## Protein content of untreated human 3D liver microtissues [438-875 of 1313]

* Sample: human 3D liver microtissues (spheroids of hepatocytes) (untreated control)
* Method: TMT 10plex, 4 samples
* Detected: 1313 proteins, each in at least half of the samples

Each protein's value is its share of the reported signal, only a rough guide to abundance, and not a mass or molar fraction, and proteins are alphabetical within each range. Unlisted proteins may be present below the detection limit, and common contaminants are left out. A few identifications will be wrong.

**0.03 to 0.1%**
Id	Accession
A0A096LPI6	A0A096LPI6
A0A140VJY7	A0A140VJY7
A0A140VK65	A0A140VK65
A0A2I6U1K5	A0A2I6U1K5
A2M	P01023
A8K335	A8K335
A8K7H3	A8K7H3
A8K7T4	A8K7T4
A8K8U1	A8K8U1
AADAC	P22760
ACOT13	Q9NPJ3
ACOT2	P49753
ACSS3	Q9H6R3
ACTR1A	P61163
ACTR2	P61160
ACTR3	A0A024RAI1
ADH1A	P07327
AKR7A2	O43488
ALDH1B1	P30837
ANXA1	P04083
ANXA7	P20073
AP1B1	Q10567
APOL2	J3KQL8
APRT	P07741
ARCN1	B0YIW6
ARF1	A0A024R3Q3
ARF6	P62330
ARFGAP3	Q9NP61
ARPC4-TTLL3	F8WCF6
ASPH	Q12797
ATAD3B	Q5T9A4
ATL3	Q6DD88
ATP5MG	O75964
ATP6V1A	P38606
B2R6D4	B2R6D4
B2R9X3	B2R9X3
B2RBR9	B2RBR9
B2RDE8	B2RDE8
B2RDI5	B2RDI5
B3KXW5	B3KXW5
B4DH02	B4DH02
B4DMN1	B4DMN1
B4DT31	B4DT31
B4DX19	B4DX19
B7Z6Q5	B7Z6Q5
B7Z8W8	B7Z8W8
BAAT	A0A024R155
BDH1	Q02338
BLVRB	P30043
C10orf70	A0A024QZN7
C4A	A0A0G2JPR0
CALM2	E7EMB3
CD63	P08962
CDC37	A0A024R7B7
CLIC1	O00299
CLU	P10909
CMPK1	P30085
COL6A1	P12109
COL6A3	D9ZGF2
COPE	M0QXB4
COPG1	Q9Y678
COX2	H9STE0
COX4I1	P13073
CPT2	P23786
CRAT	P43155
CTNNA1	P35221
CTSA	X6R8A1
CYP1A2	P05177
CYP2A6	P11509
CYP2C9	P11712
DDB1	Q16531
DHCR7	A0A024R5F7
DHX15	O43143
DLST	P36957
DNAJA1	P31689
DNAJA2	O60884
DNM2	P50570
DPYS	Q14117
DSP	P15924
EFHD2	A0A024QZ77
EIF2S1	P05198
EIF2S3	P41091
EIF3CL	B5ME19
EIF3G	A8K5K5
EIF3L	B0QY89
EIF6	P56537
EML4	Q9HC35
ENO3	P13929
FAH	P16930
FAM162A	Q96A26
FARSB	Q9NSD9
FBL	P22087
FKBP11	Q9NYL4
FKBP3	Q00688
FKBP5	Q13451
FMO3	A0A024R8Z4
FMO5	A0A024QYY6
FTL	P02792
GLDC	P23378
GLO1	Q04760
GNAI2	P04899
GRHPR	Q5M7Z5
GYS2	A0A024RAU5
H2BC26	Q8N257
hCG_1991735	A0A024RC65
hCG_1993905	A0A024QZB4
hCG_1994130	A0A024QYV7
HEL-S-112	V9HW92
HEL-S-282	A0A0K0K1L1
HEL-S-90n	V9HWJ5
HEL60	V9HWB7
HLA-A	P04439
HM13	Q8TCT9
HMGA1	A0A024RCT9
HMGB1	A0A024RDR0
HMGN2	P05204
HNRNPA3	P51991
HNRPA1	A0A024RAZ7
HNRPD	A0A024RDF3
HSD17B10	A0A0S2Z410
HSDL2	Q6YN16
IARS2	Q9NSE4
IMPDH2	P12268
INF2	Q27J81
KARS1	Q15046
KYNU	A8K4D5
LAMP1	A0A024RDY3
LETM1	O95202
LGALS1	P09382
LONP1	E5KMI6
MANF	A8K878
METTL7B	A0A087WZT2
MLEC	Q14165
MOGS	Q13724
MYDGF	M0QYN0
MYL12A	J3QRS3
MYL6	B7Z6Z4
MYO1C	O00159
NACA	E9PAV3
NUDC	Q9Y266
OCIAD2	Q56VL3
OGDH	E9PCR7
OLA1	J3KQ32
PAFAH1B1	P43034
PAICS	A0A024RD93
PBLD	P30039
PCCB	E7EX59
PCMT1	H7BY58
PDCD6	O75340
PDHA1	P08559
PDHB	P11177
PFKL	P17858
PGRMC2	O15173
PLIN2	Q99541
PLOD2	O00469
PON2	A0A0J9YXF2
PRIC295	E1NZA1
PRKAR1A	B2R5T5
PRKDC	P78527
PRODH2	Q9UF12
PSMA2	P25787
PSMA3	P25788
PSMB1	P20618
PSMB2	P49721
PSMB5	P28074
PSMC2	P35998
PSMD3	O43242
PSMD4	P55036
PSME2	A0A087X1Z3
PTGR1	Q14914
Q16715	Q16715
Q53H57	Q53H57
Q53HU7	Q53HU7
Q59EA2	Q59EA2
Q59FR8	Q59FR8
Q5U043	Q5U043
Q8WVX7	Q8WVX7
RAB14	P61106
RAC1	A4D2P0
RAD23B	P54727
RARS1	P54136
REEP6	Q96HR9
RETSAT	Q6NUM9
RNH1	P13489
RPL15	A0A024R2Q4
RPL17-C18orf32	A0A0A6YYL6
RPL18	J3QQ67
RPL28	P46779
RPL34	A0A024RDH8
RPL35A	P18077
RPL36A	J3KQN4
RPL5	A2RUM7
RPL9	P32969
RPS14	P62263
RPS20	P60866
RPS21	P63220
RPS23	A8K517
RPS25	P62851
RPS26	A0A024RB14
RPS28	P62857
S100A6	P06703
SCARB2	A0A1W2PRS1
SEC23A	Q15436
SEC61A1	B4DR61
SEC61B	P60468
SEPTIN9	Q9UHD8
SERPINB1	P30740
SERPINH1	P50454
SET	A0A024R895
SFPQ	P23246
SFXN1	Q9H9B4
SLC25A18	Q9H1K4
SNRP70	A0A024QZD5
SPR	P35270
SSB	B5BUB5
SSR1	C9IZQ1
SSR3	Q9UNL2
SSR4	P51571
STAT1	P42224
TAF15	Q92804
TARS1	P26639
TECR	M0R2N5
TFRC	P02786
TMED5	Q9Y3A6
TMED7	Q9Y3B3
TMED9	Q9BVK6
TPMT	P51580
TPT1	A0A0B4J2C3
TSPO	P30536
TST	Q16762
TUBB2A	Q13885
UGGT1	Q9NYU2
UGT1A4	P22310
UGT2A3	Q6UWM9
UPB1	A4QPH4
UQCRC1	P31930
VAPA	Q9P0L0
VDAC3	Q9Y277
VPS29	F8VXU5
VPS35	Q96QK1
WARS	A0A024R6K8
YBX1	H0Y449

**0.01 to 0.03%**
Id	Accession
A0A024QYS2	A0A024QYS2
A0A140VK27	A0A140VK27
A0A140VKA9	A0A140VKA9
A0A1W2PNV4	A0A1W2PNV4
A8K0T9	A8K0T9
A8K168	A8K168
A8K1E9	A8K1E9
A8K651	A8K651
A8K9T8	A8K9T8
ABCF1	Q8NE71
ACAD11	Q709F0
ACOX1	A0A024R8L7
ACOX2	Q99424
AGMAT	A0A024QZ78
AGPS	O00116
AK4	P27144
AKR7A3	O95154
AP2M1	E9PFW3
ARPC5	O15511
ASAH1	D3DSQ1
ATP1B1	P05026
ATP5ME	P56385
ATP5PD	O75947
ATP6V1C1	P21283
B2R4F3	B2R4F3
B2R6J2	B2R6J2
B2R6X6	B2R6X6
B2R7P8	B2R7P8
B2RBL3	B2RBL3
B3KML1	B3KML1
B3KN28	B3KN28
B3KQ84	B3KQ84
B4DIV8	B4DIV8
B4DL07	B4DL07
B4DNE1	B4DNE1
B4DVA7	B4DVA7
B7Z3K9	B7Z3K9
B7Z5V6	B7Z5V6
BILIQTL1	I6U9T8
CALU	A0A024R755
CAPNS1	A0A0C4DGQ5
CISD2	Q8N5K1
CORO1B	A0A024R5K1
COX5A	H3BNX8
CPOX	P36551
CRYL1	Q9Y2S2
CSTB	Q76LA1
CTH	P32929
CTNND1	Q96FS1
CTSB	A0A024R374
CTSS	P25774
CYP3A4	Q6GRK0
CYP4F11	Q9HBI6
DDX19A	Q9NUU7
DDX5	J3KTA4
DNAJB11	Q9UBS4
DYNC1I2	Q13409
ECI1	P42126
ECI2	O75521
EHD1	A0A024R571
EIF1AY	O14602
EIF2S2	B5BU01
EIF3F	B3KSH1
EIF3H	B3KS98
EPS8L2	Q9H6S3
ERGIC1	Q969X5
ERP44	Q9BS26
ETF1	P62495
F4ZW66	F4ZW66
FADS2	O95864
FAM120A	Q9NZB2
FARSA	K7ER00
FERMT3	Q86UX7
FGFR2-AHCYL1	V5YQL4
FLOT1	O75955
FTH1	Q6NS36
FUCA1	P04066
GALE	Q14376
GALNT2	A0A1L7NY41
GALT	A0A0S2Z3Y7
GAPD	Q5ZEY3
GBP1	P32455
GLYAT	Q6IB77
GPT	P24298
GPX1	P07203
H1-5	P16401
H3BNC9	H3BNC9
HACD3	H3BS72
HEL-S-310	V9HW01
HEL-S-66p	V9HWB5
HGD	Q93099
HIBADH	A0A024RA75
HLA-B	P01889
HMGCS1	A0A024R059
HNMT	P50135
HNRNPL	P14866
HSD17B13	Q7Z5P4
HSPA8	E9PK54
HSPH1	A0A024RDS1
HTATIP2	Q9BUP3
ISOC1	Q96CN7
ITGB1	P05556
JTV1	A0A024QZY1
KHSRP	A0A087WTP3
LAD1	E9PDI4
LMNB1	P20700
LPCAT3	Q6P1A2
LRP1	Q07954
MAPK1	Q1HBJ4
MAPRE1	Q15691
MATR3	A8MXP9
ME2	P23368
MGST1	A0A024RAX2
MTDH	A0A024R9D2
MYO18A	Q92614
MYOF	Q9NZM1
NAPA	P54920
NCLN	Q969V3
NEB	A0A087X1N7
NME2P1	O60361
NOMO1	A0A087X117
NPEPPS	P55786
NSDHL	Q15738
NSF	P46459
OCIAD1	Q9NX40
PABPC4	Q6IQ30
PARP1	A0A024R3T8
PDIA3	H7BZJ3
PDLIM5	A0A024RDE8
PGAM1	Q0D2Q6
PGRMC1	Q6IB11
PLD3	A0A024R0Q4
PMPCA	Q10713
POLDIP2	Q9Y2S7
PPA2	Q9H2U2
PRXL2A	Q9BRX8
PSMA6	G3V5Z7
PSMB6	P28072
PSMB7	Q6IBT1
PSMC4	A8K2M0
PSMD14	O00487
PURA	Q00577
PXMP2	Q9NR77
Q16802	Q16802
Q59E85	Q59E85
Q6ZUY8	Q6ZUY8
Q8N7G1	Q8N7G1
Q8NG23	Q8NG23
RAB10	P61026
RALB	A0A024RAG3
RCL1	Q9Y2P8
RDH11	A0A0S2Z583
RPL11	P62913
RPL23	P62829
RPL26	P61254
RPL35	P42766
RPL38	P63173
RPS5	M0R0R2
RRP9	O43818
SAP18	O00422
SBDS	A0A087X020
SCCPDH	Q8NBX0
SCO1	O75880
SDHB	P21912
SEC24C	P53992
SEPT7	E7EPK1
SF3B2	Q13435
SLC25A10	F6RGN5
SLC27A2	O14975
SLC39A14	Q15043
SNRPB	Q15182
SNRPD2	P62316
SNX1	Q13596
SNX12	A0A087X0R6
SPCS2	E9PI68
SRP14	P37108
SRSF7	Q16629
SSBP1	A4D1U3
ST6GAL1	P15907
STARD10	A0A024R5L8
STAT3	P40763
STOM	A0A024R882
STOML2	Q9UJZ1
SUMO1	B8ZZN6
TIMM44	O43615
TJP2	A0A2R8YDH4
TMED2	Q15363
TPM3	A0A0S2Z4G4
TWF2	Q6IBS0
UFL1	O94874
UQCRB	P14927
VAPB	O95292
VTN	D9ZGG2
XDH	P47989
YWHAH	A0A024R1K7
ZYX	Q15942